**Gallus gallus IMMT – MICOS complex subunit MIC60**

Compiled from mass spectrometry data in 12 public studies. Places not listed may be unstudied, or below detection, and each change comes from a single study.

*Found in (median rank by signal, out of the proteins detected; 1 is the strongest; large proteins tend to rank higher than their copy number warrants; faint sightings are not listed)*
- midbrain — rank 83 of 5800 (1 study)
- DT40 cells — rank 280 of 5100 (2 studies, 170 to 380)
- bursa of Fabricius (Gallus gallus with Reticuloendotheliosis virus) — rank 300 of 5600 (1 study)
- embryonic fibroblasts — rank 280 of 2300 (1 study)
- breast muscle — rank 230 of 1300 (1 study)
- chondrogenic micromass culture — rank 630 of 5900 (1 study)
- liver — rank 490 of 3300 (2 studies, 280 to 700)
- brain — rank 780 of 6300 (1 study)
- skeletal muscle — rank 460 of 1000 (1 study)

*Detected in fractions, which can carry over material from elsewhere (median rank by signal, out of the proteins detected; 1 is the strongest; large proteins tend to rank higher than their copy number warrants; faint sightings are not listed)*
- pectoralis major muscle, sarcoplasmic reticulum — rank 72 of 1700 (1 study)
- DT40 cells, chromatin — rank 1100 of 4200 (1 study)

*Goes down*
- day 6 vs day 1 of chondrogenic culture, in chondrogenic micromass cultures from chicken embryonic limb bud chondroprogenitor cells: 2.6× (n=3)

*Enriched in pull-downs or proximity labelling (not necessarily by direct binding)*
- anti-GFP pull-down of PCM1-GFP vs IgG control pull-down, in pull-downs of centriolar satellites from sucrose gradient fractions of chicken DT40 cells expressing PCM1-GFP: 19× (n=5)

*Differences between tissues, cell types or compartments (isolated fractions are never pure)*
- migrasomes (trypsin) vs cell body, in Gallus gallus embryo cells: 1.5× higher (n=2)